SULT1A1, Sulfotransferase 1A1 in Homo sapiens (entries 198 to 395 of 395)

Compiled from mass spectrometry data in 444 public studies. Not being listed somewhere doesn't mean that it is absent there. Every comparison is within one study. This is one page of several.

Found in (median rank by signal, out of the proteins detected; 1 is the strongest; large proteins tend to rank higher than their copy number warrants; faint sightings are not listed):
U2OS cells | #3200 of 7200 (6 studies, 1500 to 4400)
HEL cells | #2800 of 5500 (1 study)
MDA-MB-468 cells | #3000 of 6200 (4 studies, 2200 to 6800)
white matter | #2800 of 5200 (2 studies, 2300 to 3200)
MCF10A cells | #3300 of 7400 (3 studies, 2500 to 3700)
skin | #2800 of 5200 (3 studies, 2200 to 2900)
liver sinusoidal endothelial cells | #3200 of 6800 (1 study)
K562 cells | #3200 of 6900 (8 studies, middle half 2400 to 3900)
SK-OV-3 cells | #2800 of 4900 (1 study)
iPSC-derived cardiomyocytes | #3200 of 6500 (3 studies, 2500 to 3200)
Huh7 cells (Homo sapiens with SARS coronavirus) | #3200 of 6500 (1 study)
giant cell tumor of bone cells | #3400 of 7000 (1 study)
tumor | #3200 of 6200 (1 study)
vertebra bone marrow | #3000 of 5400 (1 study)
sperm | #2600 of 4000 (3 studies, 920 to 2800)
temporal cortex | #3100 of 5300 (1 study)
anterior lens capsule | #3100 of 5500 (1 study)
midbrain organoids | #3300 of 6300 (1 study)
DAOY cells | #3600 of 7000 (1 study)
cardiac fibroblasts | #2700 of 3900 (1 study)
A549 cells (Homo sapiens with Influenza A virus) | #4000 of 8800 (2 studies, 2300 to 5800)
OECM-1 cells | #3500 of 6700 (1 study)
low-grade serous ovarian carcinoma cell lines | #3200 of 5500 (1 study)
LS180 cells | #4500 of 11000 (1 study)
medulloblastoma tumor | #4000 of 8300 (1 study)
cortical organoids | #3100 of 4800 (1 study)
hepatic stellate cells | #3600 of 6400 (1 study)
SUM159PT cells | #3400 of 5600 (1 study)
Caco-2 cells (Homo sapiens with Severe acute respiratory syndrome coronavirus 2) | #3200 of 5200 (1 study)
cerebral cortex | #3400 of 5600 (1 study)
Capan-2 cells | #3200 of 4900 (1 study)
OVCAR-3 cells | #4300 of 8700 (2 studies, 3800 to 4800)
Caco-2 cells | #3400 of 5200 (1 study)
MCF7 and T47D cells | #4000 of 7400 (1 study)
AMO-1 cells | #3400 of 5300 (1 study)
THP-1 macrophages (Homo sapiens with Vaccinia virus) | #4000 of 7200 (1 study)
glioblastoma | #4300 of 8300 (2 studies, 2400 to 6200)
exocrine pancreas parenchyma | #3600 of 5900 (1 study)
umbilical vein endothelial cells | #3800 of 6500 (1 study)
induced pluripotent stem cells | #4200 of 7800 (3 studies, 3400 to 5100)
SEM cells | #4300 of 8100 (1 study)
medulloblastoma | #4200 of 7700 (2 studies, 3900 to 4600)
NIH:OVCAR-3 cells | #3400 of 4900 (1 study)
CD4+CCR6+ T cells | #3400 of 5000 (1 study)
BT-474 cells | #4400 of 8000 (2 studies, 3500 to 5300)
Ishikawa cells | #4100 of 6800 (1 study)
iPSC-derived microglia | #4100 of 6500 (1 study)
GSC456 glioblastoma stem cells | #4300 of 7000 (1 study)
Huh7 cells (Homo sapiens with MERS coronavirus) | #4200 of 6900 (1 study)
kidney tubular epithelial cells | #4900 of 9200 (1 study)
DLD-1 cells | #5000 of 9300 (2 studies, 4300 to 5600)
pelvis bone marrow | #3800 of 5500 (1 study)
BT-549 cells | #4700 of 7000 (1 study)
HMy2.C1R cells | #5000 of 7700 (1 study)
MDA-MB-231 cells | #4800 of 7000 (1 study)
T-ALL cells | #5000 of 7500 (1 study)
IMR-90 cells | #5300 of 8100 (1 study)
prostate cancer cells | #5900 of 9600 (1 study)
SW1463 cells | #6000 of 8600 (1 study)

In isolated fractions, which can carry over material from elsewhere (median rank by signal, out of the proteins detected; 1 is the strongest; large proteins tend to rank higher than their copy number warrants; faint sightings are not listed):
endometrial tumor, extracellular vesicles | #69 of 900 (1 study)
MIHA cells, extracellular vesicles | #130 of 1800 (1 study)
breast adipose tissue, extracellular vesicles | #160 of 2300 (1 study)
liver, RIPA-insoluble fraction | #150 of 1600 (1 study)
liver, S9 fraction | #130 of 850 (1 study)
liver, low-speed pellet | #500 of 3600 (1 study)
retinal pigment epithelium, mitochondria-enriched fraction | #610 of 4100 (1 study)
HEK293F cells, cytoplasm | #720 of 5700 (1 study)
HEK293 cells, polysome fractions 9-10 | #520 of 2900 (1 study)
liver, microsomes | #600 of 3800 (1 study)
Caco-2 cells, extracellular vesicles | #430 of 1700 (1 study)
amniotic fluid, extracellular vesicles | #670 of 4100 (2 studies, 370 to 980)

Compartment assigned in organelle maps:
cytosol | U2OS cells, NCI-H2009 cells, NCI-H727 cells, Flp-In 293 cells, HEK293 cells, THP-1 cells

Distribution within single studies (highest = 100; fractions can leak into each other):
biliary tract cancer cell lines 100, kidney cancer cell lines 16, ovary cancer cell lines 13, liver cancer cell lines 12, down to urinary tract cancer cells 1
SK-BR-3 cells 100, HCC70 cells 51, LCC2 cells 47, HCC1937 cells 44, down to BT-549 cells 22
BT-20 cells 100, T47D cells 57, HCC1419 cells 45, HCC38 cells 39, down to SUM149PT cells 20
hepatocytes 100, Kupffer cells 21, hepatic stellate cells 2, liver sinusoidal endothelial cells 2
BT-20 cells 100, HCC1937 cells 20, MDA-MB-415 cells 16, T47D cells 14, down to MCF7 cells 4
ALL-PO cells 100, MOLT-13 cells 90, Kasumi-9 cells 15, 697 cells 15, down to HAL-01 cells 6
TT cells 100
NUGC cells 100, MKN cells 14
adipocytes 100, white adipose tissue 70, stromal vascular fraction 41
HepG2 cells 100, HuH-6 cells 55, PH5CH hepatocytes 21, HuH-1 cells 21, down to SNU-387 cells 1
A431 cells 100, MCF7 cells 37, K562 cells 11
HepG2 cells 100, HEK293 cells 26, U2OS cells 25, MCF7 cells 23, down to Jurkat cells 1
HepG2 cells 100, Huh-6 cells 55, PH5CH cells 21, HuH-1 cells 21, down to SNU-387 cells 1
NCI-H1437 cells culture medium 100
KURAMOCHI cells 100, CaOV3 cells 63, IGROV1 cells 27, OVSAHO cells 22, down to NIH:OVCAR-3 cells 7

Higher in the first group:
human A549 lung adenocarcinoma cells | bleomycin (60 ug/mL, 72 h) vs DMSO control | 1.7x (n=5)
human A549 cells | influenza A virus infection (18 h) vs mock | 1.5x (n=3)
high-abundance-protein-depleted serum from adult humans | COVID-19 patients vs healthy controls | 1.4x (n=7)
human BT474 breast cancer cells | 20 µM E2 vs untreated | 2.1x (n=4)
differentiated epithelial cells of human colon organoids grown in vitro vs stem cells of human colon organoids grown in vitro | differentiated cells vs stem cells | 2.4x (n=3)
cultured human cells | covalent PIN1 inhibitor CL71 vs DMSO | 1.4x (n=2)
cultured human cells | covalent PIN1 inhibitor CL74 vs DMSO | 1.3x (n=2)
human HEK293 cells | COX6B1 knockout vs wild type | 2.5x (n=3)
human HEK293 cells | AOX expression in COX6B1 knockout vs COX6B1 knockout | 1.5x (n=3)
human HEK293 cells | ATP5F1B knockout vs wild type | 3.2x (n=3)
human HEK293T cells | chronic heat stress 39 °C for 4 days vs 37 °C, wild type | 1.7x (n=3)
human HEK293T cells | chronic heat stress 39 °C for 4 days vs 37 °C, Hsp90α knockout | 3x (n=3)
human HEK293T cells | chronic heat stress 39 °C for 4 days vs 37 °C, Hsp90β knockout | 3x (n=3)
human HEK293T cells | NDUFAF1 knockout vs wild type | 1.8x (n=3)
human HEK293T cells | NDUFAF4 knockout vs wild type | 2.2x (n=3)
human HEK293T cells | ATP5PD knockout vs wild type | 1.8x (n=3)
FBXO31-knockout human HEK293T cells carrying Shield-1-inducible DD-FLAG-FBXO31 | FBXO31 D334N vs wild-type FBXO31, both induced with Shield-1 for 12 h | 1.6x (n=3)
human HT29 colorectal cancer cells | PHD2 and GSTP1 double knockout vs control | 1.7x (n=3)
proliferative early-passage human IMR90 lung fibroblasts | DMAG-17 (3 days) vs untreated | 2x (n=3)
human IMR90 lung fibroblasts | replicative senescence vs proliferative, both treated with 8 uM Bortezomib for 4 h | 1.6x (n=4)
induced hepatocytes differentiated from human iPSCs in culture vs human induced pluripotent stem cells | induced hepatocytes vs iPSCs, both control | quantified only in iHep control (n=5)
human induced pluripotent stem cells 201B7 vs human dermal fibroblasts HDF1388 in culture | iPSC 201B7 vs parental dermal fibroblasts | quantified only in iPSC (n=3)
human iPSC-derived cardiomyocytes | day 60 vs day 5 of maturation, wild type | 2.2x (n=3)
human iPSC-derived cardiomyocytes | day 60 vs day 5 of maturation, cTnC D65A mutant | 2.4x (n=3)
human induced pluripotent stem cells differentiated into keratinocytes in culture | day 17 of differentiation vs day 0 | 1.5x (n=5)
human Ff-I01 iPSCs differentiated into hepatocyte-like cells in 2D culture | day 17 of differentiation vs day 0 iPSCs | 1.8x (n=2)
human Ff-I01 iPSCs differentiated into hepatocyte-like cells in 2D culture | day 21 of differentiation vs day 0 iPSCs | 6.2x (n=3)
human jejunal enteroids derived from adult stem cells | basal-out suspension culture vs Matrigel culture, both in differentiation medium for 6 days | 6.1x (n=4)
human jejunal enteroids derived from adult stem cells | apical-out suspension culture vs Matrigel culture, both in differentiation medium for 6 days | 8.3x (n=4)
human LNCaP prostate cancer cells vs human RWPE-1 benign prostate epithelial cells | LNCaP prostate cancer cells vs benign RWPE-1 cells, both in MEM | 5.6x (n=3)
human LNCaP cells grown in charcoal-stripped serum medium | 10 nM R1881 vs ethanol vehicle | 1.6x (n=3)
FACS-sorted green-labelled human M1B26 cells (transformed MCF10A derivative) vs FACS-sorted red-labelled human MCF10A breast epithelial cells | transformed M1B26 cells vs MCF10A cells | 5x (n=5)
human MCF-7 breast cancer cells FACS-sorted from 3D spheroids | co-culture with neural progenitor cells vs spheroids alone | 1.6x (n=4)
human MM1.S multiple myeloma cells | dexamethasone vs solvent control | 1.9x (n=4)
human MM1.S multiple myeloma cells | dexamethasone plus spironolactone 10 µM vs solvent control | 1.9x (n=4)
hSYN1::dTomato-positive cells FACS-sorted from telencephalic organoids grown from human H9 dual reporter stem cells | day 120 vs day 40 in hSYN1::dTomato+ neurons | 3.2x (n=3)
human OCI-Ly8 diffuse large B cell lymphoma cells | DOT1L inhibitor plus EZH2 inhibitor vs DMSO | 1.7x (n=4)
human high-grade serous ovarian cancer cells | MEK inhibitor (72 h) vs DMSO | 1.7x (n=3)
human pancreatic ductal adenocarcinoma cells | sotorasib (3 days) vs DMSO | 2.3x (n=3)
human pancreatic ductal adenocarcinoma cells | sotorasib plus JWJ-01-306 vs sotorasib alone (3 days) | 1.6x (n=3)
human pancreatic ductal adenocarcinoma cells | JWJ-01-306 (5 days) vs DMSO | 1.6x (n=3)
human pancreatic ductal adenocarcinoma cells | sotorasib plus JWJ-01-306 vs sotorasib alone (5 days) | 2.8x (n=3)
human SEM B-cell acute lymphoblastic leukemia cells carrying an auxin-inducible degron on CTCF | CTCF degradation by IAA (48 h) vs untreated | 1.9x (n=3)
sonicate fluid from arthroplasty components removed at revision surgery from people | periprosthetic joint infection vs non-infectious arthroplasty failure | 3x (n=24)
human SW1222 colorectal cancer cells | hypoxia vs normoxia, both at pH 7.4 | 1.5x (n=3)
human U1 promonocytic cells latently infected with HIV-1 | prostratin vs untreated | 1.3x (n=3)

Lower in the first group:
human 22Rv1 prostate cancer cells vs human RWPE-1 benign prostate epithelial cells | 22Rv1 prostate cancer cells vs benign RWPE-1 cells, both in MEM | quantified only in RWPE-1 MEM (n=3)
extracellular vesicles isolated from human amniotic fluid | term vs second trimester gestation | 2.9x (n=6)
sorted CD14++CD16- classical blood monocytes of adults | ARDS vs healthy control | 5x (n=4)
choroid plexus organoids grown from a human stem cell line | 1% O2 for 24 h then 24 h normoxia vs healthy normoxia | 2.6x (n=9)
formalin-fixed paraffin-embedded tissue from colorectal cancer patients | primary colorectal cancer tumour vs normal colon tissue | 2.9x (n=16)
colon tissue of patients with metastatic colorectal cancer | primary colorectal carcinoma vs normal adjacent mucosa | 4.3x (n=4)
colon tissue from colorectal cancer patients | colorectal cancer tumor vs adjacent normal tissue | 2.7x (n=45)
colorectal adenocarcinoma tissue of colorectal cancer patients vs colonic mucosa of colorectal cancer patients | colorectal adenocarcinoma vs matched benign colonic mucosa | 3.3x (n=15)
embryoid bodies differentiated from human HS980 embryonic stem cells vs human HS980 embryonic stem cells | embryoid body differentiation vs undifferentiated stem cells | 1.4x (n=3)
human HCCLM3 hepatocellular carcinoma cells | TGFB1 (10 ng/mL, 48 h) vs untreated | 1.7x (n=3)
human HCT116 colorectal cancer cells | BRG1 knockout after 8 months vs early time point | 1.4x (n=2)
human FreeStyle 293-F (HEK293) suspension cells | AAV5 triple transfection (72 h) vs mock transfection | 1.8x (n=3)
human Flp-In T-REx HEK293 cells inducibly expressing V5-FLAG-tagged GCase or empty vector | L444P GCase overexpression vs empty vector | 1.3x (n=2)
human HEK293T cells | chronic heat stress 39 °C for 1 day vs 37 °C, wild type | 2.1x (n=3)
human HEK293T cells | NDUFS2 knockout vs wild type | 2.6x (n=3)
human hiPSC-derived Ngn2-induced neurons vs human hiPSCs | Ngn2-induced neurons (18 days) vs hiPSCs | 3x (n=2)
human iPSC-derived cells carrying doxycycline-inducible NGN2, cultured feeder-free | day 7 of neuronal induction vs undifferentiated iPSCs | 2.1x (n=3)
human iPSC-derived cells carrying doxycycline-inducible NGN2, cultured feeder-free | day 14 of neuronal induction vs undifferentiated iPSCs | quantified only in iPSC (n=3)
human induced pluripotent stem cells differentiated into keratinocytes in culture | passage 0 vs day 17 of differentiation | 2.8x (n=5)
human Ff-I01 iPSCs differentiated into hepatocyte-like cells in 2D culture | day 4 of differentiation vs day 0 iPSCs | 1.9x (n=2)
human Ff-I01 iPSCs differentiated into hepatocyte-like cells in 2D culture | day 7 of differentiation vs day 0 iPSCs | 4.1x (n=3)
human Ff-I01 iPSCs differentiated into hepatocyte-like cells in 2D culture | day 9 of differentiation vs day 0 iPSCs | 4.2x (n=3)
human Ff-I01 iPSCs differentiated into hepatocyte-like cells in 2D culture | day 11 of differentiation vs day 0 iPSCs | 3.8x (n=3)
human Ff-I01 iPSCs differentiated into hepatocyte-like cells in 2D culture | day 13 of differentiation vs day 0 iPSCs | 1.8x (n=3)
human K562 chronic myeloid leukemia cells and their imatinib-resistant derivative ImR | imatinib-resistant ImR vs parental K562, both drug-free | 2.8x (n=4)
liver tissue from patients with hepatocellular carcinoma | hepatocellular carcinoma tumor vs adjacent non-tumor tissue | 5.7x (n=124)
liver tissue of hepatocellular carcinoma patients | hepatocellular carcinoma tumor vs matched adjacent non-tumor tissue | 8.6x (n=8)
formalin-fixed paraffin-embedded liver tissue from patients with hepatocellular carcinoma | lymphocyte-rich hepatocellular carcinoma vs adjacent normal tissue | 3.1x (n=13)
immune cell-depleted cell pellets (tumor, hepatocyte and stromal cells) from liver tissue of patients with hepatocellular carcinoma | hepatocellular carcinoma tumor vs adjacent non-tumorous liver | 3.9x (n=29)
RIPA-insoluble protein fraction of human liver tissue | severe alcohol-related hepatitis vs healthy liver | 3.9x (n=11)
RIPA-insoluble protein fraction of human liver tissue | severe alcohol-related hepatitis vs alcohol-related cirrhosis | 2.7x (n=11)
lung tissue biopsies from adult patients | idiopathic pulmonary fibrosis vs control | 2.3x (n=11)
lung tissue of non-small cell lung cancer patients | lung tumor vs normal tumor-adjacent tissue | 2.8x (n=25)
soluble protein fraction of human lung tissue | idiopathic pulmonary fibrosis vs non-ILD control | 3x (n=5)
early-stage non-small cell lung cancer tumours | large cell neuroendocrine carcinoma vs adenocarcinoma | 1.4x (n=10)
human LX-2 hepatic stellate cell line lysates | TGF-β1 vs untreated | 1.6x (n=6)
monocyte-derived myeloid cells from healthy human blood donors vs monocytes from healthy human blood donors | M1 macrophages vs monocytes | 2.8x (n=3)
monocyte-derived myeloid cells from healthy human blood donors vs monocytes from healthy human blood donors | M2 macrophages vs monocytes | 5.2x (n=3)
human MCF7 breast cancer cells | long-term estrogen deprivation vs parental regular medium | 1.6x (n=3)
monocyte-derived myeloid cells from healthy human blood donors | CAF-induced MDSC vs immature dendritic cells | 3.7x (n=3)
human PC3 prostate cancer cells vs human RWPE-1 benign prostate epithelial cells | PC3 prostate cancer cells vs benign RWPE-1 cells, both in MEM | quantified only in RWPE-1 MEM (n=3)
in vitro differentiated human SGBS adipocytes | rosiglitazone vs DMSO (8 days) | 3x (n=3)
in vitro differentiated human SGBS adipocytes | 10 µM TBBPA vs DMSO (8 days) | 1.9x (n=4)
in vitro differentiated human SGBS adipocytes | 10 µM TBBPS vs DMSO (8 days) | 2.2x (n=4)
in vitro differentiated human SGBS adipocytes | 10 µM TCBPS vs DMSO (8 days) | 1.7x (n=4)
formalin-fixed paraffin-embedded testis biopsies from men with azoospermia | hypospermatogenesis vs obstructive azoospermia with normal spermatogenesis | 2.4x (n=9)
formalin-fixed paraffin-embedded testis biopsies from men with azoospermia | Sertoli cell only syndrome vs obstructive azoospermia with normal spermatogenesis | 20x (n=9)

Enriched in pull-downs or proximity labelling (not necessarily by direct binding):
streptavidin pull-downs of biotinylated proteins from human HEK293 DPP9 knockout Flp-In T-REx cells | HA-miniTurboID-DPP9 S730A pull-down vs cells without bait, both with thapsigargin | 5.6x (n=2)

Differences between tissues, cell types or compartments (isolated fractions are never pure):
Homo sapiens | primary adipocytes vs stromal vascular fraction | 2.4x higher (n=7)
archival FFPE triple-negative breast cancer tissue, laser-microdissected cellular neighborhoods | immune-enriched vs tumor-enriched cellular neighborhood | 2.3x higher (n=4)
Homo sapiens CD4+ T cells | nucleus vs cytosol, resting cells | 3.7x lower (n=3)
Homo sapiens CD4+ T cells | membrane/organelle fraction vs cytosol, resting cells | 2.3x lower (n=3)
laser-capture microdissected formalin-fixed lung tissue from humans | fibroblastic foci vs IPF alveoli | 1.9x lower (n=12)
Homo sapiens | immortalized HCMEC/D3 cells vs primary HBMVEC | 5.6x higher (n=3)
Homo sapiens HEK293F cells | nuclear fraction vs cytoplasmic fraction | 4.5x lower (n=4)
Homo sapiens | hepatic stellate cells vs hepatocytes | 44x lower (n=3)
Homo sapiens | HepG2 cells vs PH5CH hepatocytes | 4.6x higher (n=3)
Homo sapiens | HLE cells vs PH5CH hepatocytes | 46x lower (n=3)
Homo sapiens | KURAMOCHI vs OVSAHO cells | 4.5x higher (n=6)
Homo sapiens | KURAMOCHI vs NIHOVCAR3 cells | 11x higher (n=6)
Homo sapiens | KURAMOCHI vs CAOV3 cells | 1.5x higher (n=6)
Homo sapiens | liver sinusoidal endothelial cells vs hepatocytes | 46x lower (n=3)
Homo sapiens | monocytes vs CD8+ T cells | quantified only in Monocytes (n=4)
Homo sapiens | islets vs exocrine tissue, non-pregnant | 1.9x lower (n=6)
Homo sapiens | whole adipose tissue vs stromal vascular fraction | 1.8x higher (n=7)